## Proteome of ascending colon biopsies from pediatric patients without inflammatory bowel disease (rows 1–452 of 2261)

Biopsies were taken during colonoscopy from the ascending colon of children who did not have inflammatory bowel disease. These served as controls in a study of pediatric Crohn's disease and ulcerative colitis. Each biopsy lysate was mixed with a heavy-isotope-labelled reference lysate from cultured cells (super-SILAC), and the values here come from the light, tissue-derived signal.

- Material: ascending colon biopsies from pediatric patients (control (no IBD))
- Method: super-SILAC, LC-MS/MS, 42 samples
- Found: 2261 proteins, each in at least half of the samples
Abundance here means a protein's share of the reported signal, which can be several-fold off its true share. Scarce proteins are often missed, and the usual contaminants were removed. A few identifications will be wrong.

Symbol	Accession	Protein	Amount (%)
ALB	P02768	Albumin	9.9
ACTG1	P63261	Actin, cytoplasmic 2	5.5
KRT8	P05787	Keratin, type II cytoskeletal 8	2.5
H4C1	P62805	Histone H4	2.3
H2BC12/H2BC12L	O60814	Histone H2B type 1-K	2
VIM	P08670	Vimentin	1.7
HBA1	P69905	Hemoglobin subunit alpha	1.3
H1-4	P10412	Histone H1.4	1.2
HBB	P68871	Hemoglobin subunit beta	1.1
MYH9	P35579	Myosin-9	1
FCGBP	Q9Y6R7	IgGFc-binding protein	0.95
ANXA2/ANXA2P2	P07355	Annexin A2	0.87
YWHAZ	P63104	14-3-3 protein zeta/delta	0.78
H3C1/H3C15	P68431	Histone H3.1	0.78
LMNA	P02545	Prelamin-A/C	0.78
FLNA	P21333	Filamin-A	0.75
GAPDH	P04406	Glyceraldehyde-3-phosphate dehydrogenase	0.71
KRT20	P35900	Keratin, type I cytoskeletal 20	0.66
EEF1A1P5/EEF1A1	Q5VTE0	Putative elongation factor 1-alpha-like 3	0.66
ALDOA	P04075	Fructose-bisphosphate aldolase A	0.65
CLCA1	A8K7I4	Calcium-activated chloride channel regulator 1	0.65
TF	P02787	Serotransferrin	0.64
TPI1	P60174	Triosephosphate isomerase	0.64
IGHA1	P01876	Immunoglobulin heavy constant alpha 1	0.62
ENO1	P06733	Alpha-enolase	0.61
CFL1	P23528	Cofilin-1	0.59
KRT19	P08727	Keratin, type I cytoskeletal 19	0.58
LGALS4	P56470	Galectin-4	0.56
HSP90B1	P14625	Endoplasmin	0.56
HSP90AA1	P07900	Heat shock protein HSP 90-alpha	0.55
KRT18	P05783	Keratin, type I cytoskeletal 18	0.54
ATP5F1A	P25705	ATP synthase F(1) complex subunit alpha, mitochondrial	0.53
HSPA8	P11142	Heat shock cognate 71 kDa protein	0.5
HNRNPA2B1	P22626	Heterogeneous nuclear ribonucleoproteins A2/B1	0.5
HSPA5	P11021	Endoplasmic reticulum chaperone BiP	0.49
H2AC6	Q93077	Histone H2A type 1-C	0.48
PFN1	P07737	Profilin-1	0.48
EEF2	P13639	Elongation factor 2	0.47
TUBB4B	P68371	Tubulin beta-4B chain	0.46
IGHG1	P01857	Immunoglobulin heavy constant gamma 1	0.46
MYL6	P60660	Myosin light polypeptide 6	0.45
HSPD1	P10809	60 kDa heat shock protein, mitochondrial	0.42
LGALS3	P17931	Galectin-3	0.4
PDIA3	P30101	Protein disulfide-isomerase A3	0.39
S100A6	P06703	Protein S100-A6	0.39
TPM3	P06753	Tropomyosin alpha-3 chain	0.39
HSPA1A	V9GZ37	Heat shock 70 kDa protein 1A	0.38
ATP5F1B	P06576	ATP synthase F(1) complex subunit beta, mitochondrial	0.38
ACTN4	O43707	Alpha-actinin-4	0.38
PPIA	P62937	Peptidyl-prolyl cis-trans isomerase A	0.38
PRDX1	Q06830	Peroxiredoxin-1	0.37
TUBA1B	P68363	Tubulin alpha-1B chain	0.36
IGKC	P01834	Immunoglobulin kappa constant	0.36
ATP1A1	P05023	Sodium/potassium-transporting ATPase subunit alpha-1	0.35
PGK1	P00558	Phosphoglycerate kinase 1	0.35
HSP90AB1	P08238	Heat shock protein HSP 90-beta	0.33
MUC2	Q02817	Mucin-2	0.33
PKM	P14618	Pyruvate kinase PKM	0.32
MYH11	P35749	Myosin-11	0.32
CA2	P00918	Carbonic anhydrase 2	0.32
H1-5	P16401	Histone H1.5	0.32
COL6A3	P12111	Collagen alpha-3(VI) chain	0.31
ACTBL2	Q562R1	Beta-actin-like protein 2	0.3
IGLC2	P0CG05	Ig lambda-2 chain C regions	0.3
LDHA	P00338	L-lactate dehydrogenase A chain	0.3
UGT2B17	O75795	UDP-glucuronosyltransferase 2B17	0.28
MSN	P26038	Moesin	0.27
MDH2	P40926	Malate dehydrogenase, mitochondrial	0.26
CLTC	Q00610	Clathrin heavy chain 1	0.26
ACTC1/ACTA1	P68032	Actin, alpha cardiac muscle 1	0.25
SLC25A5	P05141	ADP/ATP translocase 2	0.25
P4HB	P07237	Protein disulfide-isomerase	0.24
TXNDC5	Q8NBS9	Thioredoxin domain-containing protein 5	0.23
FLNB	O75369	Filamin-B	0.22
ADH1C	P00326	Alcohol dehydrogenase 1C	0.22
TAGLN2	P37802	Transgelin-2	0.22
HMGB1	P09429	High mobility group protein B1	0.22
TKT	P29401	Transketolase	0.22
CAP1	Q01518	Adenylyl cyclase-associated protein 1	0.22
YWHAE	P62258	14-3-3 protein epsilon	0.22
PLEC	Q15149	Plectin	0.22
PIGR	P01833	Polymeric immunoglobulin receptor	0.21
HNRNPA1/HNRNPA1L2	P09651	Heterogeneous nuclear ribonucleoprotein A1	0.2
EZR	P15311	Ezrin	0.19
HNRNPK	P61978	Heterogeneous nuclear ribonucleoprotein K	0.19
HSPA9	P38646	Stress-70 protein, mitochondrial	0.19
CALR	P27797	Calreticulin	0.19
GPI	P06744	Glucose-6-phosphate isomerase	0.18
HNRNPU	Q00839	Heterogeneous nuclear ribonucleoprotein U	0.18
HNRNPM	P52272	Heterogeneous nuclear ribonucleoprotein M	0.18
GSN	P06396	Gelsolin	0.18
VCL	P18206	Vinculin	0.18
PDIA4	P13667	Protein disulfide-isomerase A4	0.18
ANXA5	P08758	Annexin A5	0.17
EPX	P11678	Eosinophil peroxidase	0.17
TAGLN	Q01995	Transgelin	0.17
FBN1	P35555	Fibrillin-1	0.17
TLN1	Q9Y490	Talin-1	0.17
HNRNPC	P07910	Heterogeneous nuclear ribonucleoproteins C1/C2	0.17
LGALS1	P09382	Galectin-1	0.16
RPS3A	P61247	Small ribosomal subunit protein eS1	0.16
RPL4	P36578	Large ribosomal subunit protein uL4	0.16
LMNB1	P20700	Lamin-B1	0.16
PPIB	P23284	Peptidyl-prolyl cis-trans isomerase B	0.16
H2AC12/H2AC11/H2AC14/…	Q96KK5	Histone H2A type 1-H	0.15
VIL1	P09327	Villin-1	0.15
RRBP1	Q9P2E9	Ribosome-binding protein 1	0.15
SPTBN1	Q01082	Spectrin beta chain, non-erythrocytic 1	0.15
NME2	P22392	Nucleoside diphosphate kinase B	0.15
NCL	P19338	Nucleolin	0.15
AGR2	O95994	Anterior gradient protein 2 homolog	0.15
PEBP1	P30086	Phosphatidylethanolamine-binding protein 1	0.15
TALDO1	P37837	Transaldolase	0.14
TMSB4X	P62328	Thymosin beta-4	0.14
FABP1	P07148	Fatty acid-binding protein, liver	0.14
RPL7A	P62424	Large ribosomal subunit protein eL8	0.14
SFN	P31947	14-3-3 protein sigma	0.14
LDHB	P07195	L-lactate dehydrogenase B chain	0.14
H2BC11	P06899	Histone H2B type 1-J	0.14
FABP5	Q01469	Fatty acid-binding protein 5	0.14
RAC1/RAC3	P63000	Ras-related C3 botulinum toxin substrate 1	0.14
VCP	P55072	Transitional endoplasmic reticulum ATPase	0.14
YWHAB	P31946	14-3-3 protein beta/alpha	0.14
PRDX2	P32119	Peroxiredoxin-2	0.13
MDH1	P40925	Malate dehydrogenase, cytoplasmic	0.13
H1-0	P07305	Histone H1.0	0.13
TMSB10	P63313	Thymosin beta-10	0.13
IDH1	O75874	Isocitrate dehydrogenase [NADP] cytoplasmic	0.13
UGDH	O60701	UDP-glucose 6-dehydrogenase	0.13
TUFM	P49411	Elongation factor Tu, mitochondrial	0.13
SERPINA1	P01009	Alpha-1-antitrypsin	0.13
GSTP1	P09211	Glutathione S-transferase P	0.13
COL6A1	P12109	Collagen alpha-1(VI) chain	0.13
A2M	P01023	Alpha-2-macroglobulin	0.13
RPL3	P39023	Large ribosomal subunit protein uL3	0.12
WDR1	O75083	WD repeat-containing protein 1	0.12
PRG2	P13727	Bone marrow proteoglycan	0.12
CALM1	E7EMB3	Calmodulin	0.12
RPL7	P18124	Large ribosomal subunit protein uL30	0.12
SELENBP1	Q13228	Methanethiol oxidase	0.12
PCBP1	Q15365	Poly(rC)-binding protein 1	0.12
DSP	P15924	Desmoplakin	0.12
LCP1	P13796	Plastin-2	0.12
SLC25A3	Q00325	Solute carrier family 25 member 3	0.12
TPSAB1/TPSB2	Q15661	Tryptase alpha/beta-1	0.11
HSPB1	P04792	Heat shock protein beta-1	0.11
COL6A2	P12110	Collagen alpha-2(VI) chain	0.11
SFPQ	P23246	Splicing factor, proline- and glutamine-rich	0.11
ANXA6	P08133	Annexin A6	0.11
RAN	P62826	GTP-binding nuclear protein Ran	0.11
RPS18	P62269	Small ribosomal subunit protein uS13	0.11
IDH2	P48735	Isocitrate dehydrogenase [NADP], mitochondrial	0.11
ANXA4	P09525	Annexin A4	0.11
COX4I1	P13073	Cytochrome c oxidase subunit 4 isoform 1, mitochondrial	0.11
UQCRC1	P31930	Cytochrome b-c1 complex subunit 1, mitochondrial	0.11
RPS2	P15880	Small ribosomal subunit protein uS5	0.11
SPTAN1	Q13813	Spectrin alpha chain, non-erythrocytic 1	0.11
RPS19	P39019	Small ribosomal subunit protein eS19	0.11
TUBB	P07437	Tubulin beta chain	0.11
PGAM1	P18669	Phosphoglycerate mutase 1	0.11
ETHE1	O95571	Persulfide dioxygenase ETHE1, mitochondrial	0.11
GANAB	Q14697	Neutral alpha-glucosidase AB	0.1
LRPPRC	P42704	Leucine-rich PPR motif-containing protein, mitochondrial	0.1
RPL6	Q02878	Large ribosomal subunit protein eL6	0.1
HNRNPD	Q14103	Heterogeneous nuclear ribonucleoprotein D0	0.1
RPS9	P46781	Small ribosomal subunit protein uS4	0.1
CS	O75390	Citrate synthase, mitochondrial	0.1
MYH14	Q7Z406	Myosin-14	0.1
ANXA1	P04083	Annexin A1	0.1
RPL13	P26373	Large ribosomal subunit protein eL13	0.1
HSPE1	P61604	10 kDa heat shock protein, mitochondrial	0.1
COX5A	P20674	Cytochrome c oxidase subunit 5A, mitochondrial	0.1
MVP	Q14764	Major vault protein	0.1
LASP1	Q14847	LIM and SH3 domain protein 1	0.099
EEF1G	P26641	Elongation factor 1-gamma	0.098
PRSS1	P07477	Serine protease 1	0.097
ALDH1A1	P00352	Aldehyde dehydrogenase 1A1	0.097
HSPG2	P98160	Basement membrane-specific heparan sulfate proteoglycan core protein	0.097
B2M	P61769	Beta-2-microglobulin	0.097
YWHAQ	P27348	14-3-3 protein theta	0.096
H3-7	Q5TEC6	Histone H3-7	0.095
IQGAP1	P46940	Ras GTPase-activating-like protein IQGAP1	0.095
RPN1	P04843	Dolichyl-diphosphooligosaccharide--protein glycosyltransferase subunit 1	0.094
HADHA	P40939	Trifunctional enzyme subunit alpha, mitochondrial	0.094
RPL5	P46777	Large ribosomal subunit protein uL18	0.094
EPCAM	P16422	Epithelial cell adhesion molecule	0.093
FASN	P49327	Fatty acid synthase	0.093
UQCRC2	P22695	Cytochrome b-c1 complex subunit 2, mitochondrial	0.093
RACK1	P63244	Small ribosomal subunit protein RACK1	0.093
UBA1	P22314	Ubiquitin-like modifier-activating enzyme 1	0.092
HNRNPH1	P31943	Heterogeneous nuclear ribonucleoprotein H	0.092
CCT3	P49368	T-complex protein 1 subunit gamma	0.092
H1-2	P16403	Histone H1.2	0.091
S100A11	P31949	Protein S100-A11	0.091
S100A10	P60903	Protein S100-A10	0.09
CCT8	P50990	T-complex protein 1 subunit theta	0.09
SERPINB1	P30740	Leukocyte elastase inhibitor	0.09
SUCLG2	Q96I99	Succinate--CoA ligase [GDP-forming] subunit beta, mitochondrial	0.089
PRKCSH	P14314	Glucosidase 2 subunit beta	0.089
PHB2	Q99623	Prohibitin-2	0.088
NPM1	P06748	Nucleophosmin	0.088
EIF4A1	P60842	Eukaryotic initiation factor 4A-I	0.088
RPS8	P62241	Small ribosomal subunit protein eS8	0.087
PTMA	P06454	Prothymosin alpha	0.087
RPLP0	P05388	Large ribosomal subunit protein uL10	0.086
DCN	P07585	Decorin	0.085
MT-CO2	P00403	Cytochrome c oxidase subunit 2	0.084
HP	P00738	Haptoglobin	0.084
TST	Q16762	Thiosulfate sulfurtransferase	0.083
VDAC1	P21796	Non-selective voltage-gated ion channel VDAC1	0.083
RPS27A	P62979	Ubiquitin-ribosomal protein eS31 fusion protein	0.083
GNB1	P62873	Guanine nucleotide-binding protein G(I)/G(S)/G(T) subunit beta-1	0.083
PHB1	P35232	Prohibitin 1	0.082
YWHAG	P61981	14-3-3 protein gamma	0.082
CTSD	P07339	Cathepsin D	0.082
RAB11B/RAB11A	Q15907	Ras-related protein Rab-11B	0.081
CKB	P12277	Creatine kinase B-type	0.081
RPL14	P50914	Large ribosomal subunit protein eL14	0.081
CORO1A	P31146	Coronin-1A	0.081
CTSB	P07858	Cathepsin B	0.081
RPL8	P62917	Large ribosomal subunit protein uL2	0.08
AHCY	P23526	Adenosylhomocysteinase	0.08
E7ETU3	E7ETU3		0.079
RPS4X	P62701	Small ribosomal subunit protein eS4, X isoform	0.079
CCT4	P50991	T-complex protein 1 subunit delta	0.079
CLIC1	O00299	Chloride intracellular channel protein 1	0.078
ECH1	Q13011	Delta(3,5)-Delta(2,4)-dienoyl-CoA isomerase, mitochondrial	0.078
HNRNPA3	P51991	Heterogeneous nuclear ribonucleoprotein A3	0.078
GLUD1/GLUD2	P00367	Glutamate dehydrogenase 1, mitochondrial	0.077
PDIA6	Q15084	Protein disulfide-isomerase A6	0.077
TPM2	P07951	Tropomyosin beta chain	0.077
RPS3	P23396	Small ribosomal subunit protein uS3	0.077
ACO2	Q99798	Aconitate hydratase, mitochondrial	0.076
HMGB2	P26583	High mobility group protein B2	0.076
PARK7	Q99497	Parkinson disease protein 7	0.076
DES	P17661	Desmin	0.076
RPSA	P08865	Small ribosomal subunit protein uS2	0.076
RPL15	P61313	Large ribosomal subunit protein eL15	0.076
RHOA	P61586	Transforming protein RhoA	0.076
GDI2	P50395	Rab GDP dissociation inhibitor beta	0.075
SQOR	Q9Y6N5	Sulfide:quinone oxidoreductase, mitochondrial	0.075
GOT2	P00505	Aspartate aminotransferase, mitochondrial	0.075
HMGCS2	P54868	Hydroxymethylglutaryl-CoA synthase, mitochondrial	0.074
RAB1A	P62820	Ras-related protein Rab-1A	0.074
RPS6	P62753	Small ribosomal subunit protein eS6	0.073
GMDS	O60547	GDP-mannose 4,6 dehydratase	0.073
ATP5PO	P48047	ATP synthase peripheral stalk subunit OSCP, mitochondrial	0.073
SRSF1	Q07955	Serine/arginine-rich splicing factor 1	0.073
CA1	P00915	Carbonic anhydrase 1	0.073
HADH	Q16836	Hydroxyacyl-coenzyme A dehydrogenase, mitochondrial	0.073
COL1A2	P08123	Collagen alpha-2(I) chain	0.072
RPS11	P62280	Small ribosomal subunit protein uS17	0.072
RPL18A	Q02543	Large ribosomal subunit protein eL20	0.072
RPL11	P62913	Large ribosomal subunit protein uL5	0.072
VDAC2	P45880	Non-selective voltage-gated ion channel VDAC2	0.071
PSAP	P07602	Prosaposin	0.071
FHL1	Q13642	Four and a half LIM domains protein 1	0.071
ALDH2	P05091	Aldehyde dehydrogenase, mitochondrial	0.071
MAOA	P21397	Amine oxidase [flavin-containing] A	0.07
TPM4	P67936	Tropomyosin alpha-4 chain	0.07
CD9	P21926	CD9 antigen	0.07
ETFA	P13804	Electron transfer flavoprotein subunit alpha, mitochondrial	0.069
RPS5	P46782	Small ribosomal subunit protein uS7	0.069
ATP5PD	O75947	ATP synthase peripheral stalk subunit d, mitochondrial	0.068
DYNC1H1	Q14204	Cytoplasmic dynein 1 heavy chain 1	0.068
RPL10A	P62906	Large ribosomal subunit protein uL1	0.067
PRKDC	P78527	DNA-dependent protein kinase catalytic subunit	0.067
SUCLG1	P53597	Succinate--CoA ligase [ADP/GDP-forming] subunit alpha, mitochondrial	0.067
SRI	P30626	Sorcin	0.067
UGP2	Q16851	UTP--glucose-1-phosphate uridylyltransferase	0.067
MYL12A/MYL12B	P19105	Myosin regulatory light chain 12A	0.066
ARF1/ARF3	P84077	ADP-ribosylation factor 1	0.066
COTL1	Q14019	Coactosin-like protein	0.065
ATP5PB	P24539	ATP synthase peripheral stalk subunit b, mitochondrial	0.065
RNASE3	P12724	Eosinophil cationic protein	0.065
STIP1	P31948	Stress-induced-phosphoprotein 1	0.065
PRDX6	P30041	Peroxiredoxin-6	0.065
RBMX	P38159	RNA-binding motif protein, X chromosome	0.064
XRCC6	P12956	X-ray repair cross-complementing protein 6	0.064
PDCD6IP	Q8WUM4	Programmed cell death 6-interacting protein	0.064
HNRNPR	O43390	Heterogeneous nuclear ribonucleoprotein R	0.063
RPL12	P30050	Large ribosomal subunit protein uL11	0.063
TCP1	P17987	T-complex protein 1 subunit alpha	0.063
HLA-A	P04439	HLA class I histocompatibility antigen, A alpha chain	0.063
RPL13A	P40429	Large ribosomal subunit protein uL13	0.063
IGHA2	P01877	Immunoglobulin heavy constant alpha 2	0.062
CAPZB	P47756	F-actin-capping protein subunit beta	0.062
RPL18	Q07020	Large ribosomal subunit protein eL18	0.062
RPL34	P49207	Large ribosomal subunit protein eL34	0.061
PGD	P52209	6-phosphogluconate dehydrogenase, decarboxylating	0.061
MT1E/MT1L	P04732	Metallothionein-1E	0.061
CAT	P04040	Catalase	0.061
YWHAH	Q04917	14-3-3 protein eta	0.06
ACTB	P60709	Actin, cytoplasmic 1	0.06
ACTR3	P61158	Actin-related protein 3	0.06
RPL28	P46779	Large ribosomal subunit protein eL28	0.06
RPL19	P84098	Large ribosomal subunit protein eL19	0.06
ITLN1	Q8WWA0	Intelectin-1	0.06
DLD	P09622	Dihydrolipoyl dehydrogenase, mitochondrial	0.06
PRDX3	P30048	Thioredoxin-dependent peroxide reductase, mitochondrial	0.06
COL1A1	P02452	Collagen alpha-1(I) chain	0.059
HADHB	P55084	Trifunctional enzyme subunit beta, mitochondrial	0.059
CTSZ	Q9UBR2	Cathepsin Z	0.059
COX6C	P09669	Cytochrome c oxidase subunit 6C	0.059
RPL23A	P62750	Large ribosomal subunit protein uL23	0.058
CTNNA1	P35221	Catenin alpha-1	0.057
EEF1D	P29692	Elongation factor 1-delta	0.057
RPS27	P42677	Small ribosomal subunit protein eS27	0.057
ACTN1	P12814	Alpha-actinin-1	0.057
LMNB2	J9JID7		0.057
CCT7	Q99832	T-complex protein 1 subunit eta	0.056
RPL26	P61254	Large ribosomal subunit protein uL24	0.056
RPS25	P62851	Small ribosomal subunit protein eS25	0.056
PRG3	Q9Y2Y8	Proteoglycan 3	0.056
CCT2	P78371	T-complex protein 1 subunit beta	0.056
PSME1	Q06323	Proteasome activator complex subunit 1	0.056
RPS12	P25398	Small ribosomal subunit protein eS12	0.056
PSME2	Q9UL46	Proteasome activator complex subunit 2	0.056
DHX9	Q08211	ATP-dependent RNA helicase A	0.055
SDHA	P31040	Succinate dehydrogenase [ubiquinone] flavoprotein subunit, mitochondrial	0.055
PTBP1	P26599	Polypyrimidine tract-binding protein 1	0.054
CCT5	P48643	T-complex protein 1 subunit epsilon	0.054
CKMT1A	P12532	Creatine kinase U-type, mitochondrial	0.054
ATP1B1	P05026	Sodium/potassium-transporting ATPase subunit beta-1	0.054
TGM2	P21980	Protein-glutamine gamma-glutamyltransferase 2	0.054
SND1	Q7KZF4	Staphylococcal nuclease domain-containing protein 1	0.054
SRSF3	P84103	Serine/arginine-rich splicing factor 3	0.054
COX5B	P10606	Cytochrome c oxidase subunit 5B, mitochondrial	0.053
EIF5A/EIF5AL1/EIF5A2	P63241	Eukaryotic translation initiation factor 5A-1	0.053
PRDX5	P30044	Peroxiredoxin-5, mitochondrial	0.053
RPL31	P62899	Large ribosomal subunit protein eL31	0.053
GNAI2	P04899	Guanine nucleotide-binding protein G(i) subunit alpha-2	0.053
RAB6A	P20340	Ras-related protein Rab-6A	0.053
CALD1	Q05682	Caldesmon	0.053
SH3BGRL3	Q9H299	SH3 domain-binding glutamic acid-rich-like protein 3	0.052
IGHG3	P01860	Immunoglobulin heavy constant gamma 3	0.052
NONO	Q15233	Non-POU domain-containing octamer-binding protein	0.051
PSMA3	P25788	Proteasome subunit alpha type-3	0.051
PSMA6	P60900	Proteasome subunit alpha type-6	0.051
HNRNPAB	Q99729	Heterogeneous nuclear ribonucleoprotein A/B	0.051
PABPC1	P11940	Polyadenylate-binding protein 1	0.051
KHSRP	Q92945	Far upstream element-binding protein 2	0.051
HNRNPL	P14866	Heterogeneous nuclear ribonucleoprotein L	0.051
RPS13	P62277	Small ribosomal subunit protein uS15	0.051
CKAP4	Q07065	Cytoskeleton-associated protein 4	0.051
ACADVL	P49748	Very long-chain specific acyl-CoA dehydrogenase, mitochondrial	0.051
RPL10	P27635	Large ribosomal subunit protein uL16	0.05
AHNAK	Q09666	Neuroblast differentiation-associated protein AHNAK	0.05
EIF3A	Q14152	Eukaryotic translation initiation factor 3 subunit A	0.05
PA2G4	Q9UQ80	Proliferation-associated protein 2G4	0.05
CAPN1	P07384	Calpain-1 catalytic subunit	0.049
IGHG2	P01859	Immunoglobulin heavy constant gamma 2	0.049
CDH17	Q12864	Cadherin-17	0.049
TXN	P10599	Thioredoxin	0.048
AKR1A1	P14550	Aldo-keto reductase family 1 member A1	0.048
GFPT1	Q06210	Glutamine--fructose-6-phosphate aminotransferase [isomerizing] 1	0.048
APOA1	P02647	Apolipoprotein A-I	0.048
RPS23	P62266	Small ribosomal subunit protein uS12	0.048
CNDP2	Q96KP4	Cytosolic non-specific dipeptidase	0.048
RPS16	P62249	Small ribosomal subunit protein uS9	0.048
CTNND1	O60716	Catenin delta-1	0.048
LAP3	P28838	Cytosol aminopeptidase	0.048
RPS14	P62263	Small ribosomal subunit protein uS11	0.047
S100A4	P26447	Protein S100-A4	0.047
BCAP31	P51572	B-cell receptor-associated protein 31	0.047
RPS26/RPS26P11	P62854	Small ribosomal subunit protein eS26	0.047
KPNB1	Q14974	Importin subunit beta-1	0.046
CCT6A	P40227	T-complex protein 1 subunit zeta	0.046
FGA	P02671	Fibrinogen alpha chain	0.046
C3	P01024	Complement C3	0.046
ARPC2	O15144	Actin-related protein 2/3 complex subunit 2	0.046
POSTN	Q15063	Periostin	0.045
FGG	P02679	Fibrinogen gamma chain	0.045
CAPG	P40121	Macrophage-capping protein	0.045
RPS17	P08708	Small ribosomal subunit protein eS17	0.045
DSTN	P60981	Destrin	0.045
HSPA4	P34932	Heat shock 70 kDa protein 4	0.044
RPS20	P60866	Small ribosomal subunit protein uS10	0.044
RPL32	P62910	Large ribosomal subunit protein eL32	0.044
NANS	Q9NR45	N-acetylneuraminate-9-phosphate synthase	0.044
COPS7B	Q9H9Q2	COP9 signalosome complex subunit 7b	0.044
RAB7A	P51149	Ras-related protein Rab-7a	0.044
SNRPD2	P62316	Small nuclear ribonucleoprotein Sm D2	0.044
DPYSL2	Q16555	Dihydropyrimidinase-related protein 2	0.044
ATP5F1C	P36542	ATP synthase F(1) complex subunit gamma, mitochondrial	0.044
RPL22	P35268	Large ribosomal subunit protein eL22	0.043
PDLIM1	O00151	PDZ and LIM domain protein 1	0.043
ETFB	P38117	Electron transfer flavoprotein subunit beta	0.043
PFKL	P17858	ATP-dependent 6-phosphofructokinase, liver type	0.043
ACAP2	Q15057	Arf-GAP with coiled-coil, ANK repeat and PH domain-containing protein 2	0.043
CAPZA1	P52907	F-actin-capping protein subunit alpha-1	0.042
JUP	P14923	Junction plakoglobin	0.042
RPL35A	P18077	Large ribosomal subunit protein eL33	0.042
RPL24	P83731	Large ribosomal subunit protein eL24	0.041
WARS1	P23381	Tryptophan--tRNA ligase, cytoplasmic	0.041
LUM	P51884	Lumican	0.041
ARHGDIA	P52565	Rho GDP-dissociation inhibitor 1	0.041
CORO1C	Q9ULV4	Coronin-1C	0.041
GOT1	P17174	Aspartate aminotransferase, cytoplasmic	0.041
COPA	P53621	Coatomer subunit alpha	0.041
PAICS	P22234	Bifunctional phosphoribosylaminoimidazole carboxylase/phosphoribosylaminoimidazole succinocarboxamide synthetase	0.041
RNH1	P13489	Ribonuclease inhibitor	0.04
PGM1	P36871	Phosphoglucomutase-1	0.04
ACAA2	P42765	3-ketoacyl-CoA thiolase, mitochondrial	0.04
MYO1D	O94832	Unconventional myosin-Id	0.04
PPP2R1A	P30153	Serine/threonine-protein phosphatase 2A 65 kDa regulatory subunit A alpha isoform	0.04
DDX17	Q92841	Probable ATP-dependent RNA helicase DDX17	0.04
RPL17	P18621	Large ribosomal subunit protein uL22	0.039
AKR1B10	O60218	Aldo-keto reductase family 1 member B10	0.039
XRCC5	P13010	X-ray repair cross-complementing protein 5	0.039
COPB2	P35606	Coatomer subunit beta'	0.039
RPL37A	P61513	Large ribosomal subunit protein eL43	0.039
SERBP1	Q8NC51	SERPINE1 mRNA-binding protein 1	0.039
DDX5	P17844	Probable ATP-dependent RNA helicase DDX5	0.039
ATP5IF1	Q9UII2	ATPase inhibitor, mitochondrial	0.038
SEPTIN7	Q16181	Septin-7	0.038
HINT1	P49773	Adenosine 5'-monophosphoramidase HINT1	0.038
RPL30	P62888	Large ribosomal subunit protein eL30	0.038
GPA33	Q99795	Cell surface A33 antigen	0.038
ACAT1	P24752	Acetyl-CoA acetyltransferase, mitochondrial	0.038
RPL27A	P46776	Large ribosomal subunit protein uL15	0.038
CTTN	Q14247	Src substrate cortactin	0.038
PARP1	P09874	Poly [ADP-ribose] polymerase 1	0.037
GRN	P28799	Progranulin	0.037
HBD	P02042	Hemoglobin subunit delta	0.037
MACROH2A1	O75367	Core histone macro-H2A.1	0.037
ANXA11	P50995	Annexin A11	0.037
RPLP2	P05387	Large ribosomal subunit protein P2	0.037
RPS7	P62081	Small ribosomal subunit protein eS7	0.037
GSR	P00390	Glutathione reductase, mitochondrial	0.036
ATP2A2	P16615	Sarcoplasmic/endoplasmic reticulum calcium ATPase 2	0.036
SUMO2	P61956	Small ubiquitin-related modifier 2	0.036
PCNA	P12004	Proliferating cell nuclear antigen	0.036
ARPC1B	O15143	Actin-related protein 2/3 complex subunit 1B	0.036
CMPK1	P30085	UMP-CMP kinase	0.036
ANPEP	P15144	Aminopeptidase N	0.036
H2BC4/H2BC15	P62807	Histone H2B type 1-C/E/F/G/I	0.036
ITGB1	P05556	Integrin beta-1	0.036
CANX	P27824	Calnexin	0.035
ACTR2	P61160	Actin-related protein 2	0.035
FUBP1	Q96AE4	Far upstream element-binding protein 1	0.035
RPS21	P63220	Small ribosomal subunit protein eS21	0.035
SCP2	P22307	Sterol carrier protein 2	0.035
RPL35	P42766	Large ribosomal subunit protein uL29	0.035
ATP5MG	O75964	ATP synthase F(0) complex subunit g, mitochondrial	0.035
ARPC4	P59998	Actin-related protein 2/3 complex subunit 4	0.034
LIMA1	Q9UHB6	LIM domain and actin-binding protein 1	0.034
MATR3	P43243	Matrin-3	0.034
RPL29	P47914	Large ribosomal subunit protein eL29	0.034
GSTK1	Q9Y2Q3	Glutathione S-transferase kappa 1	0.033
PKP2	Q99959	Plakophilin-2	0.033
CBR1	P16152	Carbonyl reductase [NADPH] 1	0.033

Epithelial keratins (KRT8, KRT20, KRT19, KRT18) and goblet-cell products such as FCGBP and CLCA1 rank high, as expected for colonic mucosa. Albumin, hemoglobin chains and serotransferrin reflect the blood and interstitial fluid that any biopsy contains, and IgA heavy chain comes from mucosal plasma cells. Values are each protein's share of the total signal in the sample, not absolute amounts.